# BABAM2, BRISC and BRCA1-A complex member 2 in Gallus gallus

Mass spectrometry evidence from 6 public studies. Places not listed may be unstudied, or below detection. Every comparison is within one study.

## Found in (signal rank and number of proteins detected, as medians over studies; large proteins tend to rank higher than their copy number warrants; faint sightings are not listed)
* brain	#2600 of 6300 (1 study)
* DT40 cells	#2900 of 5100 (2 studies, 1800 to 3900)
* liver	#3400 of 5300 (1 study)
* midbrain	#3600 of 5800 (1 study)
* bursa of Fabricius (Gallus gallus with Reticuloendotheliosis virus)	#3800 of 5600 (1 study)